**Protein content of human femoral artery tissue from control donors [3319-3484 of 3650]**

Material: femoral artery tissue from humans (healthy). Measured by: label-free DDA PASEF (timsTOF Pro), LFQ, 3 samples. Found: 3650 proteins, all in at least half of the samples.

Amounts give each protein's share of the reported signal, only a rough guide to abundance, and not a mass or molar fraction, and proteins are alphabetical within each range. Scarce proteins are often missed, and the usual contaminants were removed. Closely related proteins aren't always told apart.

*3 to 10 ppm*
{"Gene name": "AARSD1", "Accession": "Q9BTE6", "Description": "Alanyl-tRNA editing protein Aarsd1"}
{"Gene name": "ABAT", "Accession": "P80404", "Description": "4-aminobutyrate aminotransferase, mitochondrial"}
{"Gene name": "ABCD1", "Accession": "P33897", "Description": "ATP-binding cassette sub-family D member 1"}
{"Gene name": "ABHD12", "Accession": "Q8N2K0", "Description": "Lysophosphatidylserine lipase ABHD12"}
{"Gene name": "ACOX1", "Accession": "Q15067", "Description": "Peroxisomal acyl-coenzyme A oxidase 1"}
{"Gene name": "ACSS1", "Accession": "Q9NUB1", "Description": "Acetyl-coenzyme A synthetase 2-like, mitochondrial"}
{"Gene name": "ACY1", "Accession": "Q03154", "Description": "Aminoacylase-1"}
{"Gene name": "ADAM9", "Accession": "Q13443", "Description": "Disintegrin and metalloproteinase domain-containing protein 9"}
{"Gene name": "ADARB1", "Accession": "P78563", "Description": "Double-stranded RNA-specific editase 1"}
{"Gene name": "ADGRL3", "Accession": "Q9HAR2", "Description": "Adhesion G protein-coupled receptor L3"}
{"Gene name": "ADPGK", "Accession": "Q9BRR6", "Description": "ADP-dependent glucokinase"}
{"Gene name": "AHSP", "Accession": "Q9NZD4", "Description": "Alpha-hemoglobin-stabilizing protein"}
{"Gene name": "ANKS1A", "Accession": "Q92625", "Description": "Ankyrin repeat and SAM domain-containing protein 1A"}
{"Gene name": "ANO1", "Accession": "Q5XXA6", "Description": "Anoctamin-1"}
{"Gene name": "ARHGAP10", "Accession": "A1A4S6", "Description": "Rho GTPase-activating protein 10"}
{"Gene name": "ARHGAP18", "Accession": "Q8N392", "Description": "Rho GTPase-activating protein 18"}
{"Gene name": "ARHGEF25", "Accession": "Q86VW2", "Description": "Rho guanine nucleotide exchange factor 25"}
{"Gene name": "ARMC8", "Accession": "Q8IUR7", "Description": "Armadillo repeat-containing protein 8"}
{"Gene name": "ARMCX1", "Accession": "Q9P291", "Description": "Armadillo repeat-containing X-linked protein 1"}
{"Gene name": "ARSA", "Accession": "P15289", "Description": "Arylsulfatase A"}
{"Gene name": "ARVCF", "Accession": "O00192", "Description": "Splicing regulator ARVCF"}
{"Gene name": "ASPSCR1", "Accession": "Q9BZE9", "Description": "Tether containing UBX domain for GLUT4"}
{"Gene name": "ATAD1", "Accession": "Q8NBU5", "Description": "Outer mitochondrial transmembrane helix translocase"}
{"Gene name": "ATAD3A/ATAD3B", "Accession": "Q9NVI7", "Description": "ATPase family AAA domain-containing protein 3A"}
{"Gene name": "ATG5", "Accession": "Q9H1Y0", "Description": "Autophagy protein 5"}
{"Gene name": "ATP9A", "Accession": "O75110", "Description": "Probable phospholipid-transporting ATPase IIA"}
{"Gene name": "ATXN2L", "Accession": "Q8WWM7", "Description": "Ataxin-2-like protein"}
{"Gene name": "ATXN3", "Accession": "P54252", "Description": "Ataxin-3"}
{"Gene name": "B3GLCT", "Accession": "Q6Y288", "Description": "Beta-1,3-glucosyltransferase"}
{"Gene name": "BABAM1", "Accession": "Q9NWV8", "Description": "BRISC and BRCA1-A complex member 1"}
{"Gene name": "BCAS3", "Accession": "Q9H6U6", "Description": "BCAS3 microtubule associated cell migration factor"}
{"Gene name": "BCHE", "Accession": "P06276", "Description": "Cholinesterase"}
{"Gene name": "BCKDHB", "Accession": "P21953", "Description": "2-oxoisovalerate dehydrogenase subunit beta, mitochondrial"}
{"Gene name": "BCS1L", "Accession": "Q9Y276", "Description": "Mitochondrial chaperone BCS1"}
{"Gene name": "BNIP2", "Accession": "Q12982", "Description": "BCL2/adenovirus E1B 19 kDa protein-interacting protein 2"}
{"Gene name": "BTN3A2/BTN3A3/BTN3A1", "Accession": "P78410", "Description": "Butyrophilin subfamily 3 member A2"}
{"Gene name": "CARMIL1", "Accession": "Q5VZK9", "Description": "F-actin-uncapping protein LRRC16A"}
{"Gene name": "CCDC43", "Accession": "Q96MW1", "Description": "Coiled-coil domain-containing protein 43"}
{"Gene name": "CCN2", "Accession": "P29279", "Description": "CCN family member 2"}
{"Gene name": "CCS", "Accession": "O14618", "Description": "Copper chaperone for superoxide dismutase"}
{"Gene name": "CDC42BPA", "Accession": "Q5VT25", "Description": "Serine/threonine-protein kinase MRCK alpha"}
{"Gene name": "CHRDL1", "Accession": "Q9BU40", "Description": "Chordin-like protein 1"}
{"Gene name": "CILP", "Accession": "O75339", "Description": "Cartilage intermediate layer protein 1"}
{"Gene name": "CLASP1", "Accession": "Q7Z460", "Description": "CLIP-associating protein 1"}
{"Gene name": "COMMD2", "Accession": "Q86X83", "Description": "COMM domain-containing protein 2"}
{"Gene name": "COX6C", "Accession": "P09669", "Description": "Cytochrome c oxidase subunit 6C"}
{"Gene name": "CRADD", "Accession": "P78560", "Description": "Death domain-containing protein CRADD"}
{"Gene name": "CRBN", "Accession": "Q96SW2", "Description": "Protein cereblon"}
{"Gene name": "CSTF3", "Accession": "Q12996", "Description": "Cleavage stimulation factor subunit 3"}
{"Gene name": "CTDSP1/CTDSPL", "Accession": "Q9GZU7", "Description": "Carboxy-terminal domain RNA polymerase II polypeptide A small phosphatase 1"}
{"Gene name": "CTF1", "Accession": "Q16619", "Description": "Cardiotrophin-1"}
{"Gene name": "CYTH3", "Accession": "O43739", "Description": "Cytohesin-3"}
{"Gene name": "DAAM1", "Accession": "Q9Y4D1", "Description": "Disheveled-associated activator of morphogenesis 1"}
{"Gene name": "DCTD", "Accession": "P32321", "Description": "Deoxycytidylate deaminase"}
{"Gene name": "DDX18", "Accession": "Q9NVP1", "Description": "ATP-dependent RNA helicase DDX18"}
{"Gene name": "DHRS7B", "Accession": "Q6IAN0", "Description": "Dehydrogenase/reductase SDR family member 7B"}
{"Gene name": "DHX36", "Accession": "Q9H2U1", "Description": "ATP-dependent DNA/RNA helicase DHX36"}
{"Gene name": "DLG3", "Accession": "Q92796", "Description": "Disks large homolog 3"}
{"Gene name": "DNAJB5", "Accession": "O75953", "Description": "DnaJ homolog subfamily B member 5"}
{"Gene name": "DNAJC7", "Accession": "Q99615", "Description": "DnaJ homolog subfamily C member 7"}
{"Gene name": "EIF2D", "Accession": "P41214", "Description": "Eukaryotic translation initiation factor 2D"}
{"Gene name": "EIF4E3", "Accession": "Q8N5X7", "Description": "Eukaryotic translation initiation factor 4E type 3"}
{"Gene name": "EIPR1", "Accession": "Q53HC9", "Description": "EARP and GARP complex-interacting protein 1"}
{"Gene name": "EMC8", "Accession": "O43402", "Description": "ER membrane protein complex subunit 8"}
{"Gene name": "ENPP4/ENPP7", "Accession": "Q9Y6X5", "Description": "Bis(5'-adenosyl)-triphosphatase ENPP4"}
{"Gene name": "FAM177A1", "Accession": "Q8N128", "Description": "Protein FAM177A1"}
{"Gene name": "FAM234A", "Accession": "Q9H0X4", "Description": "Protein FAM234A"}
{"Gene name": "FBXO22", "Accession": "Q8NEZ5", "Description": "F-box only protein 22"}
{"Gene name": "FCGR1A/FCGR1BP", "Accession": "P12314", "Description": "High affinity immunoglobulin gamma Fc receptor I"}
{"Gene name": "FNDC3A", "Accession": "Q9Y2H6", "Description": "Fibronectin type-III domain-containing protein 3A"}
{"Gene name": "GET4", "Accession": "Q7L5D6", "Description": "Golgi to ER traffic protein 4 homolog"}
{"Gene name": "GFM1", "Accession": "Q96RP9", "Description": "Elongation factor G, mitochondrial"}
{"Gene name": "GMPR", "Accession": "P36959", "Description": "GMP reductase 1"}
{"Gene name": "GOLIM4", "Accession": "O00461", "Description": "Golgi integral membrane protein 4"}
{"Gene name": "GOSR2", "Accession": "O14653", "Description": "Golgi SNAP receptor complex member 2"}
{"Gene name": "GRK2", "Accession": "P25098", "Description": "Beta-adrenergic receptor kinase 1"}
{"Gene name": "HGF", "Accession": "P14210", "Description": "Hepatocyte growth factor"}
{"Gene name": "HTATIP2", "Accession": "Q9BUP3", "Description": "Protein HTATIP2"}
{"Gene name": "IFIT3", "Accession": "O14879", "Description": "Interferon-induced protein with tetratricopeptide repeats 3"}
{"Gene name": "IKBKG", "Accession": "Q9Y6K9", "Description": "NF-kappa-B essential modulator"}
{"Gene name": "IPO11", "Accession": "Q9UI26", "Description": "Importin-11"}
{"Gene name": "KALRN", "Accession": "O60229", "Description": "Kalirin"}
{"Gene name": "KCNAB2", "Accession": "Q13303", "Description": "Voltage-gated potassium channel subunit beta-2"}
{"Gene name": "KCTD21", "Accession": "Q4G0X4", "Description": "BTB/POZ domain-containing protein KCTD21"}
{"Gene name": "KIFBP", "Accession": "Q96EK5", "Description": "KIF-binding protein"}
{"Gene name": "KYAT1", "Accession": "Q16773", "Description": "Kynurenine--oxoglutarate transaminase 1"}
{"Gene name": "KYNU", "Accession": "Q16719", "Description": "Kynureninase"}
{"Gene name": "LPCAT3", "Accession": "Q6P1A2", "Description": "Lysophospholipid acyltransferase 5"}
{"Gene name": "LUC7L3", "Accession": "O95232", "Description": "Luc7-like protein 3"}
{"Gene name": "LZTFL1", "Accession": "Q9NQ48", "Description": "Leucine zipper transcription factor-like protein 1"}
{"Gene name": "MAP3K5", "Accession": "Q99683", "Description": "Mitogen-activated protein kinase kinase kinase 5"}
{"Gene name": "MTMR12", "Accession": "Q9C0I1", "Description": "Myotubularin-related protein 12"}
{"Gene name": "MTX3", "Accession": "Q5HYI7", "Description": "Metaxin-3"}
{"Gene name": "NAGLU", "Accession": "P54802", "Description": "Alpha-N-acetylglucosaminidase"}
{"Gene name": "NCBP1", "Accession": "Q09161", "Description": "Nuclear cap-binding protein subunit 1"}
{"Gene name": "NCDN", "Accession": "Q9UBB6", "Description": "Neurochondrin"}
{"Gene name": "NPR1", "Accession": "P16066", "Description": "Atrial natriuretic peptide receptor 1"}
{"Gene name": "NRBP2", "Accession": "Q9NSY0", "Description": "Nuclear receptor-binding protein 2"}
{"Gene name": "NTMT1", "Accession": "Q9BV86", "Description": "N-terminal Xaa-Pro-Lys N-methyltransferase 1"}
{"Gene name": "NUP160", "Accession": "Q12769", "Description": "Nuclear pore complex protein Nup160"}
{"Gene name": "NUP214", "Accession": "P35658", "Description": "Nuclear pore complex protein Nup214"}
{"Gene name": "NUP88", "Accession": "Q99567", "Description": "Nuclear pore complex protein Nup88"}
{"Gene name": "OCRL", "Accession": "Q01968", "Description": "Inositol polyphosphate 5-phosphatase OCRL"}
{"Gene name": "OSBPL2", "Accession": "Q9H1P3", "Description": "Oxysterol-binding protein-related protein 2"}
{"Gene name": "PAFAH1B3", "Accession": "Q15102", "Description": "Platelet-activating factor acetylhydrolase IB subunit alpha1"}
{"Gene name": "PCID2", "Accession": "Q5JVF3", "Description": "PCI domain-containing protein 2"}
{"Gene name": "PDE1C", "Accession": "Q14123", "Description": "Dual specificity calcium/calmodulin-dependent 3',5'-cyclic nucleotide phosphodiesterase 1C"}
{"Gene name": "PEX19", "Accession": "P40855", "Description": "Peroxisomal biogenesis factor 19"}
{"Gene name": "PI4K2A", "Accession": "Q9BTU6", "Description": "Phosphatidylinositol 4-kinase type 2-alpha"}
{"Gene name": "PIGS", "Accession": "Q96S52", "Description": "GPI-anchor transamidase component PIGS"}
{"Gene name": "PIGT", "Accession": "Q969N2", "Description": "GPI-anchor transamidase component PIGT"}
{"Gene name": "PIK3C3", "Accession": "Q8NEB9", "Description": "Phosphatidylinositol 3-kinase catalytic subunit type 3"}
{"Gene name": "PKD2", "Accession": "Q13563", "Description": "Polycystin-2"}
{"Gene name": "PLXNB1", "Accession": "O43157", "Description": "Plexin-B1"}
{"Gene name": "PM20D2", "Accession": "Q8IYS1", "Description": "Xaa-Arg dipeptidase"}
{"Gene name": "PNN", "Accession": "Q9H307", "Description": "Pinin"}
{"Gene name": "POLR2I", "Accession": "P36954", "Description": "DNA-directed RNA polymerase II subunit RPB9"}
{"Gene name": "PPP1R13L", "Accession": "Q8WUF5", "Description": "RelA-associated inhibitor"}
{"Gene name": "PPP3CB", "Accession": "P16298", "Description": "Serine/threonine-protein phosphatase 2B catalytic subunit beta isoform"}
{"Gene name": "PRKAA2", "Accession": "P54646", "Description": "5'-AMP-activated protein kinase catalytic subunit alpha-2"}
{"Gene name": "PRKD1", "Accession": "Q15139", "Description": "Serine/threonine-protein kinase D1"}
{"Gene name": "PRPF6", "Accession": "O94906", "Description": "Pre-mRNA-processing factor 6"}
{"Gene name": "PTPN9", "Accession": "P43378", "Description": "Tyrosine-protein phosphatase non-receptor type 9"}
{"Gene name": "RAB33B", "Accession": "Q9H082", "Description": "Ras-related protein Rab-33B"}
{"Gene name": "RAB3GAP2", "Accession": "Q9H2M9", "Description": "Rab3 GTPase-activating protein non-catalytic subunit"}
{"Gene name": "RABGEF1", "Accession": "Q9UJ41", "Description": "Rab5 GDP/GTP exchange factor"}
{"Gene name": "RBSN", "Accession": "Q9H1K0", "Description": "Rabenosyn-5"}
{"Gene name": "RCC1", "Accession": "P18754", "Description": "Regulator of chromosome condensation"}
{"Gene name": "RETREG2", "Accession": "Q8NC44", "Description": "Reticulophagy regulator 2"}
{"Gene name": "RGL2", "Accession": "O15211", "Description": "Ral guanine nucleotide dissociation stimulator-like 2"}
{"Gene name": "RING1", "Accession": "Q06587", "Description": "E3 ubiquitin-protein ligase RING1"}
{"Gene name": "RINT1", "Accession": "Q6NUQ1", "Description": "RAD50-interacting protein 1"}
{"Gene name": "RSL1D1", "Accession": "O76021", "Description": "Ribosomal L1 domain-containing protein 1"}
{"Gene name": "SCARA5", "Accession": "Q6ZMJ2", "Description": "Scavenger receptor class A member 5"}
{"Gene name": "SDK1", "Accession": "Q7Z5N4", "Description": "Protein sidekick-1"}
{"Gene name": "SH3BGRL2", "Accession": "Q9UJC5", "Description": "SH3 domain-binding glutamic acid-rich-like protein 2"}
{"Gene name": "SH3D19", "Accession": "Q5HYK7", "Description": "SH3 domain-containing protein 19"}
{"Gene name": "SLC16A3", "Accession": "O15427", "Description": "Monocarboxylate transporter 4"}
{"Gene name": "SLC29A1", "Accession": "Q99808", "Description": "Equilibrative nucleoside transporter 1"}
{"Gene name": "SLC39A14", "Accession": "Q15043", "Description": "Metal cation symporter ZIP14"}
{"Gene name": "SLC9A1", "Accession": "P19634", "Description": "Sodium/hydrogen exchanger 1"}
{"Gene name": "SMAD5/SMAD1", "Accession": "Q99717", "Description": "Mothers against decapentaplegic homolog 5"}
{"Gene name": "SPATA20", "Accession": "Q8TB22", "Description": "Spermatogenesis-associated protein 20"}
{"Gene name": "SRSF9", "Accession": "Q13242", "Description": "Serine/arginine-rich splicing factor 9"}
{"Gene name": "STAG2", "Accession": "Q8N3U4", "Description": "Cohesin subunit SA-2"}
{"Gene name": "STAT2", "Accession": "P52630", "Description": "Signal transducer and activator of transcription 2"}
{"Gene name": "SUPT5H", "Accession": "O00267", "Description": "Transcription elongation factor SPT5"}
{"Gene name": "SYNC", "Accession": "Q9H7C4", "Description": "Syncoilin"}
{"Gene name": "SYNE3", "Accession": "Q6ZMZ3", "Description": "Nesprin-3"}
{"Gene name": "TAOK1/TAOK3", "Accession": "Q7L7X3", "Description": "Serine/threonine-protein kinase TAO1"}
{"Gene name": "TBCE", "Accession": "Q15813", "Description": "Tubulin-specific chaperone E"}
{"Gene name": "TFCP2", "Accession": "Q12800", "Description": "Alpha-globin transcription factor CP2"}
{"Gene name": "THEM6", "Accession": "Q8WUY1", "Description": "Protein THEM6"}
{"Gene name": "TMLHE", "Accession": "Q9NVH6", "Description": "Trimethyllysine dioxygenase, mitochondrial"}
{"Gene name": "TOMM34", "Accession": "Q15785", "Description": "Mitochondrial import receptor subunit TOM34"}
{"Gene name": "TOR1AIP2", "Accession": "Q8NFQ8", "Description": "Torsin-1A-interacting protein 2"}
{"Gene name": "TRIM38", "Accession": "O00635", "Description": "E3 ubiquitin-protein ligase TRIM38"}
{"Gene name": "TSFM", "Accession": "P43897", "Description": "Elongation factor Ts, mitochondrial"}
{"Gene name": "TUBGCP3", "Accession": "Q96CW5", "Description": "Gamma-tubulin complex component 3"}
{"Gene name": "UBTF", "Accession": "P17480", "Description": "Nucleolar transcription factor 1"}
{"Gene name": "UPF2", "Accession": "Q9HAU5", "Description": "Regulator of nonsense transcripts 2"}
{"Gene name": "VCPIP1", "Accession": "Q96JH7", "Description": "Deubiquitinating protein VCPIP1"}
{"Gene name": "WASHC3", "Accession": "Q9Y3C0", "Description": "WASH complex subunit 3"}
{"Gene name": "WDR11", "Accession": "Q9BZH6", "Description": "WD repeat-containing protein 11"}
{"Gene name": "WDR5", "Accession": "P61964", "Description": "WD repeat-containing protein 5"}
{"Gene name": "WIPI2", "Accession": "Q9Y4P8", "Description": "WD repeat domain phosphoinositide-interacting protein 2"}